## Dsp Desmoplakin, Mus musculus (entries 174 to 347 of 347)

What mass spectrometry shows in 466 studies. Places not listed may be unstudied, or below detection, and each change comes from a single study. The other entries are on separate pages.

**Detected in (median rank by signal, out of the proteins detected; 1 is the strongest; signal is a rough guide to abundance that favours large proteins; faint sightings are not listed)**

cortical neurons: #3100 of 6200 (2 studies, 2400 to 3800)
ovary: #3300 of 6900 (2 studies, 2100 to 4600)
hematopoietic stem cells: #2900 of 5100 (2 studies, 880 to 4800)
splenic red pulp macrophages: #3300 of 6400 (1 study)
cortical cultures (Mus musculus with Human alphaherpesvirus 1): #2700 of 4100 (1 study)
retina: #3700 of 7700 (1 study)
kidney tubules: #3400 of 6600 (1 study)
immortalized macrophages: #3100 of 4900 (1 study)
spermatogonia: #3500 of 5900 (2 studies, 2100 to 4800)
adipose tissue: #3700 of 6500 (1 study)
gonadal adipose tissue: #3600 of 6400 (1 study)
hippocampal neurons: #4100 of 8000 (1 study)
activated CD4+ T cells: #3100 of 4400 (1 study)
spermatocytes: #3900 of 7000 (1 study)
blood progenitor cells: #4200 of 8300 (1 study)
spinal cord macrophages: #4300 of 8400 (1 study)
leukemia stem cells: #3700 of 6100 (2 studies, 1600 to 5900)
cultured microglia: #4100 of 7000 (1 study)
embryonic cerebral cortex: #3900 of 6200 (2 studies, 3300 to 4500)
round spermatids: #4400 of 7000 (1 study)
subcutaneous white adipose tissue: #4400 of 7100 (2 studies, 3700 to 5100)
pelvis: #4100 of 6100 (1 study)
bone marrow: #4200 of 6200 (1 study)
lymph node T cells: #4500 of 7000 (1 study)
embryo head: #4600 of 7400 (1 study)
kidney glomerulus: #5100 of 8800 (1 study)
subcutaneous adipose tissue: #5400 of 8700 (1 study)
fibroblasts: #5500 of 7900 (1 study)

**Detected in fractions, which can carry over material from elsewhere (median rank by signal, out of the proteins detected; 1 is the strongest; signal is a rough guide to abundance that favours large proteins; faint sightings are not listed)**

heart, decellularized extracellular matrix: #11 of 2600 (1 study)
intestine, integral membranes: #15 of 1900 (1 study)
embryonic stem cells, cell surface: #19 of 1000 (1 study)
striatum synaptosomes, synaptosomes: #56 of 2500 (1 study)
liver, decellularized extracellular matrix: #19 of 87 (1 study)
hepatic stellate cells, cytosol: #120 of 3100 (1 study)
3T3-J2 fibroblasts, culture medium: #72 of 1100 (1 study)
bone marrow-derived macrophages, culture medium: #88 of 1200 (1 study)
hepatocytes, culture medium: #96 of 1400 (1 study)
brain, amyloid plaques: #70 of 610 (1 study)
MC3T3-E1 cells, matrix vesicles: #120 of 1600 (1 study)
brain and spinal cord, myelin: #200 of 4400 (1 study)
pancreas, extracellular matrix: #47 of 200 (1 study)
intestinal organoids, mitochondria: #180 of 2700 (1 study)
prostate organoids, culture medium: #60 of 280 (1 study)
TKE2 cells, extracellular vesicles: #130 of 1200 (1 study)
pancreas, extracellular matrix-enriched fraction: #130 of 1200 (1 study)
T cells, extracellular vesicles: #96 of 620 (1 study)
heart, membranes: #270 of 4900 (1 study)
blood serum, chylomicrons: #71 of 320 (1 study)
dental epithelium, cytoplasm: #120 of 790 (1 study)
heart left ventricle, soluble fraction: #280 of 3800 (1 study)
bronchoalveolar lavage fluid, extracellular vesicles: #83 of 280 (2 studies, 67 to 99)
embryonic stem cells, mitotic chromosomes: #280 of 3100 (1 study)
liver, extracellular matrix: #270 of 2800 (1 study)
mast cells, secretome: #97 of 340 (1 study)
blood serum, VLDL: #170 of 960 (1 study)
RAW264.7 cells, exosomes: #150 of 790 (1 study)
prostate dorsolateral lobe, extracellular matrix: #210 of 1200 (1 study)
epiblast stem cells, chromatin: #420 of 4000 (1 study)
heart, integral membranes: #220 of 1100 (1 study)
cerebral cortex, synaptic membranes: #230 of 1100 (1 study)
small intestinal epithelial cells, cytosol: #490 of 4900 (1 study)
brain, myelin: #240 of 1100 (2 studies, 140 to 330)
dermal fibroblasts, culture medium: #240 of 1100 (2 studies, 62 to 420)
heart, mitochondria: #380 of 2500 (2 studies, 150 to 610)
pancreas, soluble fraction: #490 of 4000 (1 study)
small intestine, extracellular vesicles: #240 of 900 (1 study)
brain, extracellular vesicles: #390 of 2100 (1 study)
retina, membranes: #610 of 4200 (1 study)
cortical cultures, culture medium (Mus musculus with Human alphaherpesvirus 1): #500 of 2600 (1 study)
induced regulatory T cells, cell surface: #480 of 2400 (1 study)
C2C12 myotubes, culture medium: #360 of 1200 (1 study)
liver, mitochondria: #470 of 2000 (1 study)
urinary bladder, integral membranes: #450 of 1800 (1 study)
tail tendon, soluble fraction: #540 of 2600 (1 study)
iKras PDAC cells, RNA-bound proteins (OOPS interface): #560 of 2600 (1 study)
macrophages, ribosomes: #430 of 1400 (1 study)
hepatic stellate cells, membranes: #800 of 3900 (1 study)
mesothelial cells, cytosol: #770 of 2600 (1 study)
primary hepatocytes, culture medium: #810 of 2900 (1 study)
liver, nuclear extract: #1200 of 6500 (1 study)
hippocampus, synaptic membranes: #840 of 2900 (1 study)
bone marrow neutrophils, neutrophil extracellular traps (Mus musculus with SFTS virus): #1000 of 4200 (1 study)
astrocytes, culture medium: #930 of 3400 (1 study)
cerebellum, synaptic membranes: #880 of 3000 (1 study)
embryonic stem cells, chromatin: #1000 of 3900 (2 studies, 880 to 1100)
liver, post-nuclear supernatant: #1000 of 3800 (1 study)
lung, nuclear extract: #2200 of 7400 (1 study)

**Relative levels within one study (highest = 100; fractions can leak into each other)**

liver 100, kidney 42, brain 31
liver 100, kidney 37, brain 22
heart 100, skeletal muscle 78, stomach 70, small intestine 42, down to kidney 5
paw skin 100, sciatic nerve 1
fractions of 4T1 cells: motile vesicles 100, blebbisomes 75, large extracellular vesicles 54, 2800 g pellet 34, down to small extracellular vesicles 22

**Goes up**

conditioned medium of lethally irradiated mouse 3T3-J2 fibroblast feeder cells | low-quality vs standard-quality feeder layer, medium at 16 h | 2.2-fold (n=3)
primary B cells from mouse lymph nodes, activated in culture | rapamycin vs no rapamycin, both with anti-IgM + anti-CD40 + IL-4 | 3.1-fold (n=3)
blastocysts from C57BL/6J female x PWK/PhJ male mice, cultured in vitro from 8-cell embryos vs full-grown oocytes of C57BL/6J female mice | blastocyst vs full-grown oocyte | 230-fold (n=2)
brain of C57BL/6J mice | 4 weeks vs 1 week of age | 2.2-fold (n=9)
cultured mouse cells with wild-type ZNG1 | Beng50 vs untreated, wild-type cells | 1.8-fold (n=4)
cultured dorsal root ganglion explants of adult wild-type mice | oxaliplatin (25 uM, 48 h) vs vehicle | 3.1-fold (n=4)
mouse embryonic fibroblasts and early iPSC colonies during reprogramming with Yamanaka factors | day 3 vs day 0 of reprogramming, wild-type | 5.5-fold (n=3)
mouse embryonic fibroblasts and early iPSC colonies during reprogramming with Yamanaka factors | day 3 vs day 0 of reprogramming, CYLD-deficient | 3-fold (n=3)
mouse embryonic stem cells (E14TG2a) differentiated towards epiblast-like cells | 6 h of epiblast-like cell induction vs untreated | 2.6-fold (n=4)
mouse E14Tg2a embryonic stem cells | serum/LIF steady state vs 2iL ground state | 2.5-fold (n=3)
mouse E14Tg2a embryonic stem cells | 2iL to serum/LIF for 7 days vs 2iL | 2.1-fold (n=3)
mouse E14Tg2a embryonic stem cells | PD0325901 only (CHIR99021 withdrawn) for 3 days vs 2iL | 2-fold (n=3)
extracted fraction of kidneys from mice | Pkd1nl/nl vs wild type | 6.2-fold (n=4)
whole lenses of postnatal day 30 C57BL/6J mice vs whole lenses of postnatal day 1 C57BL/6J mice | postnatal day 30 vs postnatal day 1, wild type | 2.2-fold (n=3)
Lin-negative leukemia stem cells sorted from spleens of leukemic mice | Slc6a6 (TauT) knockout vs wild type | 2.7-fold (n=5)
microdissected small cell lung cancer tumor areas from formalin-fixed lungs of RPF genetically engineered mice | cisplatin-treated alveolar lesions vs vehicle-treated central lesions | 20-fold (n=3)
mouse embryonic fibroblast (MEF) cells | osmotic stress (sucrose 450 mosm/L, 24 h) vs control medium, both mock transfected | 3.3-fold (n=5)
mouse embryonic fibroblast (MEF) cells | osmotic stress (sucrose 450 mosm/L, 24 h) vs control medium, both Bpgm knockdown | 3.3-fold (n=5)
mouse MH22a hepatoma cells | tirapazamine-resistant subline (kept in 5 µM tirapazamine) vs parental line | 1.3-fold (n=3)
oocyte-like cells (mini-oocytes) induced in culture from mouse embryonic stem cells vs fully grown oocytes collected from ovaries of mice | 4F mini-oocytes (day 21) vs in vivo fully grown oocytes | 1.7-fold (n=3)
oocyte-like cells (mini-oocytes) induced in culture from mouse embryonic stem cells vs fully grown oocytes collected from ovaries of mice | 8F mini-oocytes (day 21) vs in vivo fully grown oocytes | 5.7-fold (n=3)
primary hepatocytes isolated from liver of adult male C57BL/6NTac mice and 2D-cultured vs liver of adult male C57BL/6NTac mice | 24 h 2D culture of primary hepatocytes vs whole liver | 2.3-fold (n=8)
microvesicles isolated from culture medium of mouse RAW 264.7 macrophages | Mycobacterium abscessus infection vs uninfected | 1.5-fold (n=3)
sorted male germ cells from mouse testis | zygotene vs leptotene spermatocytes | 1.9-fold (n=3)
tail tendon of 18-week-old female C57BL/6J mice, high-salt and SDS extract fraction | oim/oim vs wild type, C57BL/6J background | 4.3-fold (n=3)

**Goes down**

conditioned medium of lethally irradiated mouse 3T3-J2 fibroblast feeder cells | low-quality vs standard-quality feeder layer, medium at 6 h | 4-fold (n=3)
B cells purified from lymph nodes of adult C57BL/6 mice | anti-IgM (40 h) vs naive | 13-fold (n=3)
B cells purified from lymph nodes of adult C57BL/6 mice | anti-IgM + anti-CD40 (40 h) vs naive | 7.6-fold (n=3)
B cells purified from lymph nodes of adult C57BL/6 mice | anti-IgM + anti-CD40 + IL-4 (40 h) vs naive | 5.5-fold (n=3)
B cells purified from lymph nodes of adult C57BL/6 mice | anti-IgM + IL-4 (40 h) vs naive | 13-fold (n=3)
mouse embryonic fibroblasts and early iPSC colonies during reprogramming with Yamanaka factors | CYLD-deficient vs wild-type, day 3 of reprogramming | 2-fold (n=3)
mouse embryonic fibroblasts and early iPSC colonies during reprogramming with Yamanaka factors | CYLD-deficient vs wild-type, day 4 of reprogramming | 3.4-fold (n=3)
cultured early preimplantation embryos of mice | cycloheximide (12 h) vs untreated (12 h) | 2.8-fold (n=2)
mouse embryonic stem cells (E14TG2a) differentiated towards epiblast-like cells | 24 h of epiblast-like cell induction vs untreated | 3.2-fold (n=4)
mouse embryonic stem cells (E14TG2a) differentiated towards epiblast-like cells | 72 h of epiblast-like cell induction vs untreated | 3.2-fold (n=4)
mouse embryonic stem cell-derived gastruloids | 72 h vs 0 h | 2.7-fold (n=3)
mouse embryonic stem cell-derived gastruloids | 120 h vs 0 h | 2.7-fold (n=3)
Percoll-purified mitochondria from hearts of mice | Lrpprc knockout vs control at 7 weeks of age | 2.3-fold (n=4)
mouse Hepa1-6 hepatoma cells | 6-AN/Cys@ZIF-8 (24 h) vs untreated | 1.7-fold (n=4)
hippocampus of adult male C57BL/6N mice | pilocarpine-induced status epilepticus vs mock treatment, both 4 h after, diazepam given to both | 1.6-fold (n=4)
immortalized mouse macrophages with CRISPR MARCKS knockout | LPS (24 h) vs untreated, in MARCKS knockout cells | 1.6-fold (n=3)
intestinal epithelial cells isolated from the colon of mice | wild-type Citrobacter rodentium infection vs uninfected | 1.3-fold (n=2)
liver of male C57BL/6J mice | cold (5 °C) vs thermoneutral (30 °C), 3 weeks | 1.8-fold (n=8)
lung tissue of mice | bleomycin-induced fibrosis at day 28 vs healthy day 0 | 1.6-fold (n=4)
lung tissue of mice | bleomycin vs saline, in Vcan heterozygous mice | 6.1-fold (n=3)
mouse lung tumor-derived cells expressing Eml4-Alk variant 1 | brigatinib vs DMSO | 3.2-fold (n=4)
mouse lung tumor-derived cells expressing Eml4-Alk variant 1 | lorlatinib vs DMSO | 4.7-fold (n=4)
cultured primary mouse mast cells | IgE and IL-33 vs untreated | 1.8-fold (n=4)
cultured primary mouse mast cells | IgE, IL-4 and IL-33 vs untreated | quantified only in untreated (n=4)
matrix vesicles isolated from extracellular matrix of MC3T3-E1 mouse osteoblast cultures | day 21 vs day 7 of osteogenic differentiation | 1.8-fold (n=3)
sorted male germ cells from mouse testis | early pachytene vs zygotene spermatocytes | 2-fold (n=3)
tears of adult female mice | corneal abrasion (18 h) vs basal, in Pax6+/+ mice | 1.9-fold (n=5)
24 h urine collections from adult LRP2(fl/fl);apoE-Cre mice | proximal tubule megalin deletion vs Cre-negative control, before cardiac arrest and CPR | 3.4-fold (n=2)

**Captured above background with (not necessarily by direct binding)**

BiCAP GFP-trap pull-downs of FAM134B1-Venus fragment complexes from C2C12 myotubes | doxycycline-induced V2 complementation vs no doxycycline | 2.9-fold (n=4)
biotin-labeled proteins enriched from mouse cerebellum after in vivo photo-proximity labeling with labeling reagent 2 | Nb381-DBF (GRID2-targeted) vs MBF-COOH photosensitizer | 2.3-fold (n=2)
streptavidin pull-downs of biotinylated proteins from mouse cortical neurons | PSD95 turboID vs cytosolic turboID | 2.6-fold (n=2)
affinity pull-downs from cultured mouse cells | TBK1 pull-down vs GFP alone | 3.7-fold (n=8)
TurboID streptavidin pull-downs from mouse embryonic fibroblast cells | TurboID pull-down vs general negative control | 3.8-fold (n=5)
streptavidin pull-downs from mouse embryonic stem cells stably expressing BirA* fusion proteins | BirA*-LSD1 pull-down vs BirA*-NLS, before retinoic acid | 7.1-fold (n=4)
streptavidin pull-downs of biotinylated proteins from mouse im-PSC-C2 pancreatic fibroblasts | BirA*-ILK proximity labelling vs BirA* control | 2.9-fold (n=3)
streptavidin pull-downs from mouse N2a cells stably expressing myc-APEX2-CCNF | APEX2-CCNF biotinylation with biotin-phenol vs without biotin-phenol | 30-fold (n=3)
streptavidin pull-downs of TurboID-biotinylated proteins from mouse N2a neuroblastoma cells stably expressing TurboID, labelled with 50 µM biotin for 30 min | BIN1 isoform 1-TurboID vs cytosolic TurboID proximity labeling | 4.8-fold (n=3)
nucleic acid affinity pull-downs from lysates of mouse RAW 264.7 macrophages | poly(A:U) vs poly(U) | 3.4-fold (n=4)

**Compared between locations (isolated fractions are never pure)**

extracellular vesicles from mouse 4T1 breast cancer cells | MoVes vs small EVs | 4.6-fold higher (n=3)
Mus musculus | brain capillary fraction vs whole brain lysate | quantified only in brain capillaries (n=4)
FACS-sorted cells from mouse embryonic stem cell-derived gastruloids | RFP-positive vs reporter-negative cells | 3.5-fold higher (n=3)
laser-capture microdissected regions of mouse small intestine | crypt region (Paneth cell-enriched) vs smooth muscle | 1.9-fold higher (n=3)
Mus musculus | kidney vs brain | 1.7-fold higher (n=2)
Mus musculus nuclear extract | kidney vs liver, ZT4 | 9-fold lower (n=3)
Mus musculus nuclear extract | kidney vs liver, ZT7 | 8.3-fold lower (n=3)
Mus musculus nuclear extract | kidney vs liver, ZT10 | 4.8-fold lower (n=3)
Mus musculus | liver vs brain | 3.3-fold higher (n=2)
Mus musculus | liver vs brain | 4.5-fold higher (n=2)
Mus musculus nuclear extract | lung vs liver, ZT7 | 3.2-fold lower (n=3)
Mus musculus | outer nuclear layer vs photoreceptor segments, in control mice | 2.2-fold lower (n=6)
heart tissue of mice | right atrium vs right ventricle | 1.5-fold higher (n=3)

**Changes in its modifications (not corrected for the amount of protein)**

S177 and/or S178 phosphorylation (E9Q557): liver of mice | long-acting glucagon analogue vs vehicle, chow diet | 2.6-fold higher (n=4)
S2 and/or S7 phosphorylation (E9Q557): hearts of 15-week-old male FVB mice | ErbB2 knock-in with ERRα knockout vs wild type | 2-fold lower (n=5)
S2619 phosphorylation (E9Q557): mouse embryonic stem cells (E14TG2a) differentiated towards epiblast-like cells | 5 min of epiblast-like cell induction vs untreated | 8-fold higher (n=4)
S2619 phosphorylation (E9Q557): mouse embryonic stem cells (E14TG2a) differentiated towards epiblast-like cells | 30 min of epiblast-like cell induction vs untreated | 7.2-fold higher (n=4)
S2620 phosphorylation (E9Q557): mouse embryonic stem cells (E14TG2a) differentiated towards epiblast-like cells | 5 min of epiblast-like cell induction vs untreated | 8.7-fold higher (n=4)
S2620 phosphorylation (E9Q557): mouse embryonic stem cells (E14TG2a) differentiated towards epiblast-like cells | 30 min of epiblast-like cell induction vs untreated | 7.2-fold higher (n=4)